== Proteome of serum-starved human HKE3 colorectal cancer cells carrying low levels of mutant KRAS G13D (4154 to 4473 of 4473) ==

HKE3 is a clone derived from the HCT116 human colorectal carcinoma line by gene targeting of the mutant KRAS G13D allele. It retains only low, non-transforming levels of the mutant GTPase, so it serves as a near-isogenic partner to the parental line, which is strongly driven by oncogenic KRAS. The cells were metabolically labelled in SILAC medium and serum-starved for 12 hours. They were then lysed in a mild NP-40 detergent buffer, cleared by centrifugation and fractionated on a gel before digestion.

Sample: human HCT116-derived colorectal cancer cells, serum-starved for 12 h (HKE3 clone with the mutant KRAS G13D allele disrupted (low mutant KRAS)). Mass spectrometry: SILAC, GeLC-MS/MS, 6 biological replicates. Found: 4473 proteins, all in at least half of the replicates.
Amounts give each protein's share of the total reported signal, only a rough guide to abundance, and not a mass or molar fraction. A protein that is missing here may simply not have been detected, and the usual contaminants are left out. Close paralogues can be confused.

4154. Ubiquitin carboxyl-terminal hydrolase MINDY-3 (MINDY3) | 1.3 ppm
4155. Dysbindin (DTNBP1) | 1.3 ppm
4156. Cysteine protease ATG4B (ATG4B) | 1.3 ppm
4157. Large ribosomal subunit protein mL64 (GADD45GIP1) | 1.2 ppm
4158. Claudin domain-containing protein 1 (CLDND1) | 1.2 ppm
4159. 5-taurinomethyluridine-[tRNA] synthase subunit GTPB3, mitochondrial (GTPBP3) | 1.2 ppm
4160. Ubiquinol-cytochrome c reductase complex assembly factor 4 (UQCC4) | 1.2 ppm
4161. Lysozyme C (LYZ) | 1.2 ppm
4162. NADH-cytochrome b5 reductase 2 (CYB5R2) | 1.2 ppm
4163. Cdc42 effector protein 1 (CDC42EP1) | 1.2 ppm
4164. Paladin (PALD1) | 1.2 ppm
4165. Mannosyl-oligosaccharide 1,2-alpha-mannosidase IB (MAN1A2) | 1.2 ppm
4166. Checkpoint protein HUS1 (HUS1) | 1.2 ppm
4167. Protein XRP2 (RP2) | 1.2 ppm
4168. Large ribosomal subunit protein uL16m (MRPL16) | 1.2 ppm
4169. Kinesin-like protein KIF3B (KIF3B) | 1.2 ppm
4170. F-box/LRR-repeat protein 8 (FBXL8) | 1.2 ppm
4171. Beta-glucuronidase (GUSB) | 1.2 ppm
4172. Polyribonucleotide 5'-hydroxyl-kinase Clp1 (CLP1) | 1.2 ppm
4173. Maspardin (SPG21) | 1.2 ppm
4174. Microtubule nucleation factor SSNA1 (SSNA1) | 1.2 ppm
4175. SH2 domain-containing protein 4A (SH2D4A) | 1.2 ppm
4176. Zinc finger protein 638 (ZNF638) | 1.1 ppm
4177. p53 and DNA damage-regulated protein 1 (PDRG1) | 1.1 ppm
4178. RING finger protein 214 (RNF214) | 1.1 ppm
4179. Tyrosine-protein kinase Yes (YES1) | 1.1 ppm
4180. DNA methyltransferase 1-associated protein 1 (DMAP1) | 1.1 ppm
4181. GTP-binding protein 4 (GTPBP4) | 1.1 ppm
4182. Ubiquinone biosynthesis O-methyltransferase, mitochondrial (COQ3) | 1.1 ppm
4183. Cilia- and flagella-associated protein 298 (CFAP298) | 1.1 ppm
4184. DmX-like protein 1 (DMXL1) | 1.1 ppm
4185. Ankyrin-3 (ANK3) | 1.1 ppm
4186. Superkiller complex protein 3 (SKIC3) | 1.1 ppm
4187. Beta-arrestin-2 (ARRB2) | 1.1 ppm
4188. E3 ubiquitin-protein ligase KCMF1 (KCMF1) | 1.1 ppm
4189. Mitotic interactor and substrate of PLK1 (MISP) | 1.1 ppm
4190. Integrator complex subunit 4 (INTS4) | 1.1 ppm
4191. Protein zyg-11 homolog B (ZYG11B) | 1.1 ppm
4192. Mitochondrial fission factor (MFF) | 1.1 ppm
4193. tRNA (adenine(58)-N(1))-methyltransferase catalytic subunit TRMT61A (TRMT61A) | 1.1 ppm
4194. Arf-GAP with SH3 domain, ANK repeat and PH domain-containing protein 1 (ASAP1) | 1.1 ppm
4195. Protein O-glucosyltransferase 3 (POGLUT3) | 1.1 ppm
4196. C2 domain-containing protein 5 (C2CD5) | 1.1 ppm
4197. OTU domain-containing protein 4 (OTUD4) | 1.1 ppm
4198. Disks large-associated protein 4 (DLGAP4) | 1.1 ppm
4199. Chromodomain-helicase-DNA-binding protein 1-like (CHD1L) | 1.1 ppm
4200. Adenylyltransferase and sulfurtransferase MOCS3 (MOCS3) | 1.1 ppm
4201. Protein CASC3 (CASC3) | 1.1 ppm
4202. Lysine-specific demethylase 3A (KDM3A) | 1.1 ppm
4203. Pygopus homolog 2 (PYGO2) | 1 ppm
4204. Protein AAR2 homolog (AAR2) | 1 ppm
4205. Krueppel-like factor 16 (KLF16) | 1 ppm
4206. DNA-3-methyladenine glycosylase (MPG) | 1 ppm
4207. Phostensin (PPP1R18) | 1 ppm
4208. tRNA-dihydrouridine(16/17) synthase [NAD(P)(+)]-like (DUS1L) | 1 ppm
4209. Alpha-galactosidase A (GLA) | 1 ppm
4210. Vesicle-associated membrane protein 2 (VAMP2) | 1 ppm
4211. Dephospho-CoA kinase domain-containing protein (DCAKD) | 1 ppm
4212. tRNA-splicing endonuclease subunit Sen2 (TSEN2) | 1 ppm
4213. B-cell receptor-associated protein 29 (BCAP29) | 1 ppm
4214. Protein argonaute-2 (AGO2) | 1 ppm
4215. Cysteine and glycine-rich protein 2 (CSRP2) | 1 ppm
4216. Cyclin-dependent kinases regulatory subunit 2 (CKS2) | 1 ppm
4217. Pre-mRNA-splicing regulator WTAP (WTAP) | 1 ppm
4218. Centrin-3 (CETN3) | 0.99 ppm
4219. Multiple myeloma tumor-associated protein 2 (MMTAG2) | 0.99 ppm
4220. Complement C3 (C3) | 0.99 ppm
4221. Homologous-pairing protein 2 homolog (PSMC3IP) | 0.99 ppm
4222. Protein archease (ZBTB8OS) | 0.99 ppm
4223. Poly(ADP-ribose) glycohydrolase (PARG) | 0.99 ppm
4224. Procathepsin L (CTSL) | 0.98 ppm
4225. Protein tyrosine phosphatase type IVA 1 (PTP4A1) | 0.98 ppm
4226. BSD domain-containing protein 1 (BSDC1) | 0.97 ppm
4227. TBC1 domain family member 10A (TBC1D10A) | 0.97 ppm
4228. Ubiquitin-like protein 7 (UBL7) | 0.96 ppm
4229. Ras-related protein Rap-1A (RAP1A) | 0.95 ppm
4230. Peroxisomal bifunctional enzyme (EHHADH) | 0.95 ppm
4231. EKC/KEOPS complex subunit GON7 (GON7) | 0.94 ppm
4232. 3-phosphoinositide-dependent protein kinase 1 (PDPK1/PDPK2P) | 0.94 ppm
4233. Medium-chain acyl-CoA ligase ACSF2, mitochondrial (ACSF2) | 0.94 ppm
4234. Protein AATF (AATF) | 0.93 ppm
4235. Volume-regulated anion channel subunit LRRC8E (LRRC8E) | 0.93 ppm
4236. Interferon-induced 35 kDa protein (IFI35) | 0.93 ppm
4237. ATPase family gene 2 protein homolog A (AFG2A) | 0.92 ppm
4238. Uncharacterized protein CXorf38 (CXorf38) | 0.92 ppm
4239. Starch-binding domain-containing protein 1 (STBD1) | 0.92 ppm
4240. Ribosomal protein S6 kinase alpha-5 (RPS6KA5) | 0.92 ppm
4241. Golgi integral membrane protein 4 (GOLIM4) | 0.91 ppm
4242. E3 ubiquitin-protein ligase MYCBP2 (MYCBP2) | 0.91 ppm
4243. Ribosomal L1 domain-containing protein 1 (RSL1D1) | 0.91 ppm
4244. RBBP8 N-terminal-like protein (RBBP8NL) | 0.9 ppm
4245. Diacylglycerol kinase alpha (DGKA) | 0.9 ppm
4246. Mediator of RNA polymerase II transcription subunit 4 (MED4) | 0.89 ppm
4247. Rho GTPase-activating protein 4 (ARHGAP4) | 0.89 ppm
4248. Mitochondrial Rho GTPase 2 (RHOT2) | 0.89 ppm
4249. SRSF protein kinase 1 (SRPK1) | 0.88 ppm
4250. Cyclin-dependent kinase 4 inhibitor B (CDKN2B) | 0.88 ppm
4251. Iron-sulfur cluster co-chaperone protein HscB (HSCB) | 0.88 ppm
4252. Small ribosomal subunit protein mS25 (MRPS25) | 0.88 ppm
4253. Mitogen-activated protein kinase 13 (MAPK13) | 0.87 ppm
4254. ORM1-like protein 3 (ORMDL3) | 0.87 ppm
4255. Sarcolemmal membrane-associated protein (SLMAP) | 0.86 ppm
4256. Breast cancer anti-estrogen resistance protein 1 (BCAR1) | 0.86 ppm
4257. RING-box protein 2 (RNF7) | 0.86 ppm
4258. Methionine--tRNA ligase, mitochondrial (MARS2) | 0.85 ppm
4259. Syntaxin-6 (STX6) | 0.85 ppm
4260. DNA polymerase subunit gamma-1 (POLG) | 0.85 ppm
4261. Serine/threonine-protein kinase 11-interacting protein (STK11IP) | 0.84 ppm
4262. Splicing factor Cactin (CACTIN) | 0.84 ppm
4263. Ribosomal protein S6 kinase alpha-4 (RPS6KA4) | 0.82 ppm
4264. Eukaryotic translation initiation factor 4E-binding protein 2 (EIF4EBP2) | 0.82 ppm
4265. Large ribosomal subunit protein mL40 (MRPL40) | 0.82 ppm
4266. Neurabin-2 (PPP1R9B) | 0.82 ppm
4267. Coxsackievirus and adenovirus receptor (CXADR) | 0.81 ppm
4268. Thymosin beta-15B (TMSB15B/TMSB15A) | 0.81 ppm
4269. WD repeat domain phosphoinositide-interacting protein 1 (WIPI1) | 0.81 ppm
4270. Phosphorylase b kinase gamma catalytic chain, liver/testis isoform (PHKG2) | 0.81 ppm
4271. Integral membrane protein 2C (ITM2C) | 0.8 ppm
4272. Inhibitor of nuclear factor kappa-B kinase-interacting protein (IKBIP) | 0.8 ppm
4273. Protein FRA10AC1 (FRA10AC1) | 0.8 ppm
4274. Nuclear pore complex protein Nup88 (NUP88) | 0.8 ppm
4275. F-box/LRR-repeat protein 15 (FBXL15) | 0.8 ppm
4276. Mediator of RNA polymerase II transcription subunit 15 (MED15) | 0.8 ppm
4277. L-fucose kinase (FCSK) | 0.8 ppm
4278. Serine/threonine-protein kinase Chk1 (CHEK1) | 0.8 ppm
4279. A-kinase anchor protein 11 (AKAP11) | 0.8 ppm
4280. Palmitoyltransferase ZDHHC5 (ZDHHC5) | 0.8 ppm
4281. Eukaryotic translation initiation factor 5A-2 (EIF5A2) | 0.79 ppm
4282. PRELI domain containing protein 3B (PRELID3B) | 0.79 ppm
4283. Bis(monoacylglycero)phosphate synthase CLN5 (CLN5) | 0.79 ppm
4284. Non-structural maintenance of chromosomes element 1 homolog (NSMCE1) | 0.79 ppm
4285. Phosphatase and actin regulator 4 (PHACTR4) | 0.78 ppm
4286. GPI-anchor transamidase (PIGK) | 0.78 ppm
4287. E3 ubiquitin-protein ligase RBBP6 (RBBP6) | 0.78 ppm
4288. Vinexin (SORBS3) | 0.78 ppm
4289. Structural maintenance of chromosomes protein 6 (SMC6) | 0.77 ppm
4290. Transmembrane 9 superfamily member 1 (TM9SF1) | 0.77 ppm
4291. Nuclear receptor corepressor 2 (NCOR2) | 0.77 ppm
4292. Protein FAM98C (FAM98C) | 0.76 ppm
4293. Small ribosomal subunit protein uS11m (MRPS11) | 0.76 ppm
4294. PHD finger protein 3 (PHF3) | 0.76 ppm
4295. Tetratricopeptide repeat protein 5 (TTC5) | 0.76 ppm
4296. Elongin-A (ELOA) | 0.76 ppm
4297. DnaJ homolog subfamily B member 12 (DNAJB12) | 0.75 ppm
4298. Basal cell adhesion molecule (BCAM) | 0.75 ppm
4299. Protein bicaudal D homolog 2 (BICD2) | 0.75 ppm
4300. Short coiled-coil protein (SCOC) | 0.75 ppm
4301. ATP-dependent RNA helicase DDX51 (DDX51) | 0.74 ppm
4302. Uroporphyrinogen-III synthase (Mgu) | 0.74 ppm
4303. Activating signal cointegrator 1 complex subunit 2 (ASCC2) | 0.74 ppm
4304. Spermatogenesis-defective protein 39 homolog (VIPAS39) | 0.73 ppm
4305. Galectin-7 (LGALS7) | 0.73 ppm
4306. E3 ubiquitin-protein ligase RING2 (RNF2) | 0.73 ppm
4307. Transmembrane protein 209 (TMEM209) | 0.72 ppm
4308. Transcription factor Sp1 (SP1) | 0.72 ppm
4309. Probable inactive tRNA-specific adenosine deaminase-like protein 3 (ADAT3) | 0.72 ppm
4310. Zinc finger CCCH-type with G patch domain-containing protein (ZGPAT) | 0.71 ppm
4311. Myosin-2 (MYH2) | 0.71 ppm
4312. Polynucleotide 5'-hydroxyl-kinase NOL9 (NOL9) | 0.7 ppm
4313. Transcription initiation factor TFIID subunit 6 (TAF6) | 0.7 ppm
4314. Leucine-rich repeat-containing protein 41 (LRRC41) | 0.68 ppm
4315. RNA binding protein fox-1 homolog 2 (RBFOX2/RBFOX1) | 0.68 ppm
4316. Protein HID1 (HID1) | 0.67 ppm
4317. Ras-related protein Rab-6B (RAB6B) | 0.67 ppm
4318. Zinc finger protein 428 (ZNF428) | 0.67 ppm
4319. Ribonuclease P protein subunit p38 (RPP38) | 0.66 ppm
4320. Small ribosomal subunit protein mS37 (CHCHD1) | 0.65 ppm
4321. La-related protein 7 (LARP7) | 0.65 ppm
4322. Methyltransferase HEMK2 (HEMK2) | 0.65 ppm
4323. Ral GTPase-activating protein subunit beta (RALGAPB) | 0.64 ppm
4324. Glucose-6-phosphate exchanger SLC37A4 (SLC37A4) | 0.63 ppm
4325. Coiled-coil domain-containing protein 183 (CCDC183) | 0.63 ppm
4326. CCAAT/enhancer-binding protein beta (CEBPB) | 0.63 ppm
4327. Rho guanine nucleotide exchange factor 10-like protein (ARHGEF10L) | 0.63 ppm
4328. DnaJ homolog subfamily C member 21 (DNAJC21) | 0.62 ppm
4329. High mobility group protein HMGI-C (HMGA2) | 0.62 ppm
4330. Solute carrier family 12 member 7 (SLC12A7) | 0.62 ppm
4331. Mortality factor 4-like protein 2 (MORF4L2) | 0.62 ppm
4332. Chromodomain-helicase-DNA-binding protein 8 (CHD8) | 0.61 ppm
4333. Protein FAM118A (FAM118A) | 0.6 ppm
4334. Ephrin type-B receptor 4 (EPHB4) | 0.6 ppm
4335. UPF0449 protein C19orf25 (C19orf25) | 0.6 ppm
4336. Procollagen-lysine,2-oxoglutarate 5-dioxygenase 2 (PLOD2) | 0.59 ppm
4337. INO80 complex subunit C (INO80C) | 0.59 ppm
4338. Intersectin-2 (ITSN2) | 0.59 ppm
4339. Interferon-related developmental regulator 1 (IFRD1) | 0.59 ppm
4340. CDK2-associated and cullin domain-containing protein 1 (CACUL1) | 0.59 ppm
4341. Tyrosine-protein phosphatase non-receptor type substrate 1 (SIRPA/SIRPB1) | 0.58 ppm
4342. Activating molecule in BECN1-regulated autophagy protein 1 (AMBRA1) | 0.57 ppm
4343. POU domain, class 2, transcription factor 1 (POU2F1/POU2F2) | 0.56 ppm
4344. Iron-sulfur cluster assembly 1 homolog, mitochondrial (ISCA1) | 0.56 ppm
4345. Protein phosphatase 1F (PPM1F) | 0.55 ppm
4346. Transcription initiation factor TFIID subunit 8 (TAF8) | 0.55 ppm
4347. PDZ domain-containing protein 11 (PDZD11) | 0.55 ppm
4348. Protein eva-1 homolog B (EVA1B) | 0.54 ppm
4349. Exocyst complex component 6 (EXOC6) | 0.54 ppm
4350. Tight junction-associated protein 1 (TJAP1) | 0.53 ppm
4351. Gamma-tubulin complex component 4 (TUBGCP4) | 0.53 ppm
4352. Secretoglobin family 1D member 2 (SCGB1D2) | 0.53 ppm
4353. Plakophilin-2 (PKP2) | 0.53 ppm
4354. Calcium and integrin-binding protein 1 (CIB1) | 0.53 ppm
4355. Nicotinamide/nicotinic acid mononucleotide adenylyltransferase 1 (NMNAT1) | 0.53 ppm
4356. Polypeptide N-acetylgalactosaminyltransferase 2 (GALNT2) | 0.53 ppm
4357. Transcription initiation factor TFIID subunit 1 (TAF1) | 0.53 ppm
4358. M-phase-specific PLK1-interacting protein (MPLKIP) | 0.53 ppm
4359. Pre-mRNA-processing factor 39 (PRPF39) | 0.52 ppm
4360. snRNA-activating protein complex subunit 4 (SNAPC4) | 0.52 ppm
4361. Protein ARK2N (ARK2N) | 0.51 ppm
4362. Sodium-dependent phosphate transporter 1 (SLC20A1) | 0.5 ppm
4363. Ribonuclease P/MRP protein subunit POP5 (POP5) | 0.5 ppm
4364. Sodium- and chloride-dependent creatine transporter 1 (SLC6A8) | 0.5 ppm
4365. Electrogenic aspartate/glutamate antiporter SLC25A12, mitochondrial (SLC25A12) | 0.5 ppm
4366. La-related protein 4 (LARP4) | 0.5 ppm
4367. Transmembrane protein 131 (TMEM131) | 0.5 ppm
4368. Ribonuclease P protein subunit p40 (RPP40) | 0.48 ppm
4369. Ubiquitin-associated domain-containing protein 1 (UBAC1) | 0.48 ppm
4370. Transcription termination factor 4, mitochondrial (MTERF4) | 0.47 ppm
4371. Tetratricopeptide repeat protein 17 (TTC17) | 0.47 ppm
4372. Mediator of RNA polymerase II transcription subunit 1 (MED1) | 0.47 ppm
4373. Chromodomain-helicase-DNA-binding protein 2 (CHD2) | 0.46 ppm
4374. DNA-directed RNA polymerase III subunit RPC8 (POLR3H) | 0.45 ppm
4375. GEL complex subunit OPTI (RAB5IF) | 0.45 ppm
4376. Testis-expressed protein 2 (TEX2) | 0.45 ppm
4377. BAG family molecular chaperone regulator 4 (BAG4) | 0.44 ppm
4378. Formylglycine-generating enzyme (SUMF1) | 0.44 ppm
4379. AN1-type zinc finger protein 5 (ZFAND5) | 0.43 ppm
4380. TNF receptor-associated factor 6 (TRAF6) | 0.43 ppm
4381. Formin-binding protein 1-like (FNBP1L) | 0.43 ppm
4382. tRNA N(3)-cytidine methyltransferase METTL2B (METTL2B) | 0.42 ppm
4383. Histone-lysine N-methyltransferase SETDB1 (SETDB1) | 0.42 ppm
4384. Phosphatidylserine lipase ABHD16A (ABHD16A) | 0.42 ppm
4385. Putative segment polarity protein dishevelled homolog DVL1P1 (DVL1P1/DVL1) | 0.42 ppm
4386. LIM domain-containing protein ajuba (AJUBA) | 0.41 ppm
4387. Solute carrier family 25 member 36 (SLC25A36) | 0.4 ppm
4388. rRNA methyltransferase 1, mitochondrial (MRM1) | 0.4 ppm
4389. USP6 N-terminal-like protein (USP6NL) | 0.39 ppm
4390. 12S rRNA N(4)-cytidine methyltransferase METTL15 (METTL15) | 0.39 ppm
4391. Anaphase-promoting complex subunit 16 (ANAPC16) | 0.38 ppm
4392. Cytochrome c oxidase subunit 3 (MT-CO3) | 0.38 ppm
4393. Chromobox protein homolog 8 (CBX8) | 0.37 ppm
4394. Transforming acidic coiled-coil-containing protein 3 (TACC3) | 0.37 ppm
4395. Nuclear RNA export factor 1 (NXF1) | 0.37 ppm
4396. Actin nucleation-promoting factor WASL (WASL) | 0.37 ppm
4397. Putative ATP-dependent DNA helicase DDX11-like protein 8 (DDX11L8) | 0.36 ppm
4398. Endonuclease 8-like 2 (NEIL2) | 0.36 ppm
4399. Transport and Golgi organization protein 6 homolog (TANGO6) | 0.36 ppm
4400. Phosphofurin acidic cluster sorting protein 2 (PACS2) | 0.35 ppm
4401. Ras-related protein Rab-3B (RAB3B) | 0.35 ppm
4402. Cytochrome P450 20A1 (CYP20A1) | 0.35 ppm
4403. Trinucleotide repeat-containing gene 6B protein (TNRC6B) | 0.35 ppm
4404. Protein phosphatase EYA3 (EYA3) | 0.35 ppm
4405. DNA replication complex GINS protein PSF2 (GINS2) | 0.35 ppm
4406. PCNA-associated factor (PCLAF) | 0.35 ppm
4407. BRCA1-A complex subunit RAP80 (UIMC1) | 0.35 ppm
4408. NFATC2-interacting protein (NFATC2IP) | 0.34 ppm
4409. High mobility group nucleosome-binding domain-containing protein 3 (HMGN3) | 0.33 ppm
4410. Microtubule-associated protein RP/EB family member 3 (MAPRE3) | 0.33 ppm
4411. Proline and serine-rich protein 2 (PROSER2) | 0.33 ppm
4412. GPN-loop GTPase 3 (GPN3) | 0.33 ppm
4413. Anoctamin-1 (ANO1) | 0.32 ppm
4414. COMM domain-containing protein 1 (COMMD1) | 0.32 ppm
4415. E3 ubiquitin-protein ligase RNF113A (RNF113A) | 0.31 ppm
4416. Ribosomal biogenesis protein LAS1L (LAS1L) | 0.3 ppm
4417. Inhibitor of growth protein 1 (ING1) | 0.29 ppm
4418. Protein TANC1 (TANC1) | 0.29 ppm
4419. Glutamate-rich protein 1 (ERICH1) | 0.29 ppm
4420. Protein NDRG2 (NDRG2) | 0.29 ppm
4421. Fibronectin type III domain-containing protein 3B (FNDC3B) | 0.28 ppm
4422. Fas apoptotic inhibitory molecule 1 (FAIM) | 0.28 ppm
4423. Polyisoprenoid diphosphate/phosphate phosphohydrolase PLPP6 (PLPP6) | 0.28 ppm
4424. RNA-binding protein 47 (RBM47) | 0.27 ppm
4425. Flotillin-1 (FLOT1) | 0.27 ppm
4426. Tumor necrosis factor alpha-induced protein 2 (TNFAIP2) | 0.26 ppm
4427. HIG1 domain family member 2A, mitochondrial (HIGD2A) | 0.26 ppm
4428. Kinesin-like protein KIF3A (KIF3A) | 0.26 ppm
4429. E3 ubiquitin-protein ligase SMURF2 (SMURF2) | 0.25 ppm
4430. Pancreatic adenocarcinoma up-regulated factor (ZG16B) | 0.24 ppm
4431. Transmembrane protein 59 (TMEM59) | 0.24 ppm
4432. Homocysteine-responsive endoplasmic reticulum-resident ubiquitin-like domain member 1 protein (HERPUD1) | 0.24 ppm
4433. Galanin peptides (GAL) | 0.24 ppm
4434. Protein numb homolog (NUMB) | 0.21 ppm
4435. Histone-lysine N-methyltransferase EHMT2 (EHMT2) | 0.21 ppm
4436. Stathmin-3 (STMN3) | 0.21 ppm
4437. S-adenosylmethionine decarboxylase proenzyme (AMD1) | 0.21 ppm
4438. Anaphase-promoting complex subunit 10 (ANAPC10) | 0.2 ppm
4439. PDZ and LIM domain protein 3 (PDLIM3) | 0.2 ppm
4440. Ran-binding protein 10 (RANBP10) | 0.2 ppm
4441. Speckle targeted PIP5K1A-regulated poly(A) polymerase (TUT1) | 0.18 ppm
4442. Protein FAM83H (FAM83H) | 0.17 ppm
4443. Probable aminopeptidase NPEPL1 (NPEPL1) | 0.17 ppm
4444. Protein phosphatase 1 regulatory subunit 12C (PPP1R12C) | 0.16 ppm
4445. Extracellular matrix organizing protein FRAS1 (FRAS1) | 0.16 ppm
4446. tRNA-uridine aminocarboxypropyltransferase 1 (DTWD1) | 0.16 ppm
4447. Synergin gamma (SYNRG) | 0.16 ppm
4448. Rho GTPase-activating protein 8 (ARHGAP8) | 0.14 ppm
4449. Antigen peptide transporter 1 (TAP1) | 0.14 ppm
4450. PABIR family member 2 (PABIR2) | 0.13 ppm
4451. Integrin alpha-8 (ITGA8) | 0.13 ppm
4452. MICAL-like protein 1 (MICALL1) | 0.12 ppm
4453. Protein FAM83G (FAM83G) | 0.12 ppm
4454. Nuclear speckle splicing regulatory protein 1 (NSRP1) | 0.12 ppm
4455. Cell death regulator Aven (AVEN) | 0.12 ppm
4456. Magnesium transporter NIPA1 (NIPA1) | 0.11 ppm
4457. Protein jagged-1 (JAG1) | 0.097 ppm
4458. Methylated-DNA--protein-cysteine methyltransferase (MGMT) | 0.09 ppm
4459. HAUS augmin-like complex subunit 8 (HAUS8) | 0.085 ppm
4460. Receptor-interacting serine/threonine-protein kinase 2 (RIPK2) | 0.072 ppm
4461. Glycine dehydrogenase (decarboxylating), mitochondrial (GLDC) | 0.07 ppm
4462. Vacuolar protein sorting-associated protein 37A (VPS37A) | 0.07 ppm
4463. NAD-capped RNA hydrolase NUDT12 (NUDT12) | 0.068 ppm
4464. Centrosomal protein of 41 kDa (CEP41) | 0.062 ppm
4465. Optineurin (OPTN) | 0.062 ppm
4466. DNA excision repair protein ERCC-5 (ERCC5) | 0.058 ppm
4467. MAP/microtubule affinity-regulating kinase 3 (MARK3) | 0.055 ppm
4468. Plakophilin-1 (PKP1) | 0.054 ppm
4469. Vesicle-associated membrane protein 4 (VAMP4) | 0.052 ppm
4470. Homer protein homolog 3 (HOMER3) | 0.046 ppm
4471. CDKN2A-interacting protein (CDKN2AIP) | 0.028 ppm
4472. Acyl-CoA dehydrogenase family member 10 (ACAD10) | 0.023 ppm
4473. Myosin-6 (MYH6) | 0.018 ppm